## Drosophila melanogaster Gamma-glutamyl transpeptidase, isoform A (Ggt-1)

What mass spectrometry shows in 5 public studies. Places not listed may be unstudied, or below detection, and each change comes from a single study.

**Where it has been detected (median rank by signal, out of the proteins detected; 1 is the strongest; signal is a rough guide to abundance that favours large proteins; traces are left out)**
* male accessory gland — rank 270 of 1500 (1 study)
* female reproductive tract — rank 350 of 1700 (1 study)
* whole body — rank 1400 of 4900 (2 studies, 850 to 2000)

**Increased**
* POLγ exonuclease-deficient mtDNA mutator vs tamas wild-type control — fat body of third instar Drosophila melanogaster larvae — 2.7× (n=4)

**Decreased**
* P. entomophila infection (6 h) vs uninfected — dissected guts of adult male Drosophila melanogaster — 1.7× (n=5)
* P. entomophila infection (16 h) vs uninfected — dissected guts of adult male Drosophila melanogaster — 2× (n=5)
* P. entomophila infection (16 h) vs uninfected — dissected guts of adult female Drosophila melanogaster — 2.9× (n=5)